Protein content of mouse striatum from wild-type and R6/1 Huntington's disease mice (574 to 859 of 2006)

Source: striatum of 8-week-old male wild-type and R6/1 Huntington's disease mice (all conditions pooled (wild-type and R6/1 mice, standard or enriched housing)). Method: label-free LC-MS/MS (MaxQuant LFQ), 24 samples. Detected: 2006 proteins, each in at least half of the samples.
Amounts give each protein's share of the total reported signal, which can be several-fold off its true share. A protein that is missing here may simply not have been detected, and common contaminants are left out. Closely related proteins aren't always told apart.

Gene name	Share (%)
Ddx39b/Ddx39a	0.019
Cplx2	0.019
Tubb2b	0.019
Anp32a	0.019
Ndufs5	0.019
Rap1gap	0.018
Syngr1	0.018
Eif4h	0.018
Rufy3	0.018
Psma2	0.018
Ehd3	0.018
H2az2/H2az1	0.018
Ptpa	0.018
Prkacb	0.018
Phyhipl	0.018
Ppid	0.018
Ddx5	0.018
Rps8	0.018
Vapa	0.018
Cadm4	0.018
Rab3c	0.018
Hapln1	0.018
Icam5	0.018
Cacna2d1	0.018
Prrt2	0.018
Negr1	0.018
Samm50	0.018
Rhoa/Rhoc	0.018
Ndufs7	0.018
Psmb5	0.018
Ndufs4	0.018
Ctsd	0.017
Grhpr	0.017
Rps4x	0.017
Ap3d1	0.017
Dhx9	0.017
Diras2	0.017
Sfxn5	0.017
Gria2	0.017
Prkar2a	0.017
Ugp2	0.017
Mal2	0.017
Ndufb8	0.017
Ctsb	0.017
Rpl6	0.017
Acsl6	0.017
Ngef	0.017
Septin2	0.017
Cyrib	0.017
Pcp4l1	0.017
Me2	0.017
Lrp1	0.017
Pgls	0.017
Hpcal4	0.017
Bsg	0.017
Psmc4	0.017
H1-0	0.016
Ndufc2	0.016
Lonp1	0.016
Rps3a	0.016
Atic	0.016
Nipsnap2	0.016
Rpl18	0.016
Rala	0.016
Rpl27	0.016
Tln2	0.016
Nedd8	0.016
Tppp3	0.016
Slc6a3	0.016
Lap3	0.016
Rpl4	0.016
Hadhb	0.016
Coro1b	0.016
Aars1	0.016
Trim2	0.016
RTRAF	0.015
Kif21a	0.015
Mcu	0.015
Gpd1	0.015
Lrpprc	0.015
Tpp2	0.015
Ppfia3	0.015
Pdcd6ip	0.015
Arf5	0.015
Eif4b	0.015
Macroh2a1	0.015
Pals2	0.015
Cbr3	0.015
Iqsec1	0.015
Pcbp1	0.015
Pdia6	0.015
Acaa2	0.015
Tceal5	0.015
Kif5c	0.015
Pcmt1	0.015
Cdk5	0.015
Itpa	0.015
Kcna2	0.015
Rgs7	0.015
Hyou1	0.015
Rps20	0.015
Ttyh1	0.014
Prps1	0.014
Ddx3x/D1Pas1	0.014
Aldh6a1	0.014
Gdap1	0.014
Dars1	0.014
Psma4	0.014
Palm	0.014
H1-4	0.014
Grm3	0.014
Rab5c	0.014
Dlg1	0.014
Anks1b	0.014
Rbmxl1	0.014
Ndufa12	0.014
Ndufa2	0.014
Lmnb1	0.014
Psmb6	0.014
Lta4h	0.014
St13	0.014
Add3	0.014
Ddb1	0.014
Eif5a	0.014
Rpl14	0.014
Gpr158	0.014
Ap3b2	0.014
Rplp0	0.014
Bcas1	0.014
Psma1	0.014
Tardbp	0.014
Ptpn5	0.014
Vcan	0.013
Mpp2	0.013
Nceh1	0.013
Adap1	0.013
Cndp2	0.013
Septin9	0.013
Gng7	0.013
Mtco2	0.013
Ogt	0.013
Cyb5b	0.013
Olfm1	0.013
Psd3	0.013
Lin7a	0.013
Mapre1	0.013
Gna11	0.013
Fbxl16	0.013
Prep	0.013
Acp1	0.013
Pitpna	0.013
Dnaja2	0.013
Ppp5c	0.013
Ptges3	0.013
Aldh7a1	0.013
Cops4	0.013
Idh1	0.013
Ppp3cb	0.013
Ddc	0.013
Phactr1	0.013
Prkce	0.013
Ezr	0.013
Cenpv	0.013
Bpnt1	0.013
Maob	0.013
Psma3	0.013
Psmd2	0.013
Abhd12	0.012
H2ax	0.012
Dlg3	0.012
Acat2	0.012
Rpn1	0.012
Crip2	0.012
Ctnnd2	0.012
Ndufs8	0.012
Timm9	0.012
Pdhx	0.012
Agk	0.012
Psma5	0.012
Iars2	0.012
Gsn	0.012
Gad2	0.012
Pi4ka	0.012
Sfxn1	0.012
Dgkb	0.012
Dusp3	0.012
Ube2l3	0.012
Ddx1	0.012
Ndufa11	0.012
Lancl2	0.012
Adh5	0.012
Nsfl1c	0.012
Rps2	0.012
Rpl23a	0.012
Rnpep	0.012
Atp8a1	0.012
Spr	0.012
Pcca	0.012
Vapb	0.012
Ptprs	0.012
Dmtn	0.012
Fus	0.012
Vat1l	0.012
Anxa7	0.012
Snrpd1	0.012
Clasp2	0.012
Arhgap1	0.012
Ndrg4	0.012
Eprs1	0.012
Dync1li1	0.012
Arpc3	0.012
Apoo	0.012
Pip5k1c	0.012
Tpm3-rs7	0.012
Sec31a	0.012
Acot13	0.012
Atp5f1e	0.011
Gdap1l1	0.011
Twf2	0.011
Cryab	0.011
Rpl7a	0.011
Epn1	0.011
Ptma	0.011
Camk2g	0.011
Guk1	0.011
Hepacam	0.011
Macf1	0.011
Mthfd1	0.011
Aifm1	0.011
Nono	0.011
Psap	0.011
Cyb5r3	0.011
Hagh	0.011
Acsbg1	0.011
Ahsa1	0.011
Arhgef2	0.011
Hnrnpr	0.011
Actr1b	0.011
Bphl	0.011
Gm49804	0.011
Rida	0.011
Mgll	0.011
Rock2	0.011
Tmod2	0.011
Mapk3	0.011
Naca	0.011
Gsr	0.011
Nt5dc3	0.011
Grb2	0.011
Sptb	0.011
Psip1	0.011
Strap	0.011
Opalin	0.011
Maoa	0.011
Pcsk1n	0.011
Rpl12	0.011
Auh	0.011
Hnrnpa0	0.011
Apoe	0.011
Mpst	0.011
Cfl2	0.011
Git1	0.011
Gpm6b	0.011
Srsf1	0.011
Psmb1	0.011
Rps16	0.01
Rpl8	0.01
Psmc2	0.01
Ankrd63	0.01
Oat	0.01
Kctd12	0.01
Pcbp2	0.01
Sbf1	0.01
Ndrg3	0.01
Rps26	0.01
Gmps	0.01
Uchl3	0.01
Tmsb10	0.01
Crk	0.01
Dpp3	0.01
Npm1	0.01
Arl8a	0.01
Fis1	0.01
Pgd	0.01
Camk4	0.01
Hnrnpab	0.01